**PLXNB3 Sema domain-containing protein, Gallus gallus [E1BWU6]**

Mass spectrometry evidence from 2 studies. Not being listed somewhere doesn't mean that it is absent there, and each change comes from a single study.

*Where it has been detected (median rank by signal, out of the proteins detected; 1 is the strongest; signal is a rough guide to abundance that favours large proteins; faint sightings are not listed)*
- brain — no. 2000 of 6300 (1 study)

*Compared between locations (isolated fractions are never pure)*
- Gallus gallus embryo cells | migrasomes (collagen) vs cell body | 1.8-fold higher (n=3)
- Gallus gallus embryo cells | migrasomes (trypsin) vs cell body | 2.1-fold higher (n=2)